TMEM245 (Isoform of E1BSU4, Uncharacterized protein), Gallus gallus [A0A1D5PNV7]

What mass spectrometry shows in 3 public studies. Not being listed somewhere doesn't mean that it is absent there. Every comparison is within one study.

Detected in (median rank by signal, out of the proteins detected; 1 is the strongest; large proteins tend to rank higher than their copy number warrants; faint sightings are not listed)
• brain: rank 3600 of 6300 (1 study)
• DT40 cells: rank 4300 of 6100 (1 study)

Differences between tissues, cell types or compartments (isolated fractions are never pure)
• migrasomes (collagen) vs cell body [Gallus gallus embryo cells]: 1.7× higher (n=3)